## MRPS10 – mitochondrial ribosomal protein S10 in Sus scrofa

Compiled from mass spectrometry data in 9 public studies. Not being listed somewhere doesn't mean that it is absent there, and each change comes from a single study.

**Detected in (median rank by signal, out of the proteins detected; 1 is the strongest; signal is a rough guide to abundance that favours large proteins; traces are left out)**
* anterior pituitary cells | #840 of 6400 (1 study)
* cecum | #1600 of 3500 (1 study)
* liver | #2200 of 5600 (1 study)
* left ventricle | #2200 of 5000 (1 study)
* right ventricle | #2400 of 5000 (1 study)
* caudate nucleus | #2600 of 5100 (1 study)
* right atrium | #2600 of 5200 (1 study)
* pancreatic ductal organoids | #3500 of 8300 (1 study)
* pancreas | #3100 of 6500 (2 studies, 2000 to 4200)
* left atrium | #3000 of 5200 (1 study)
* longissimus dorsi muscle | #3300 of 5100 (1 study)

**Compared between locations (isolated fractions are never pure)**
* jejunum vs proximal colon [gastrointestinal mucus of adult pig]: 1.5x lower (n=3)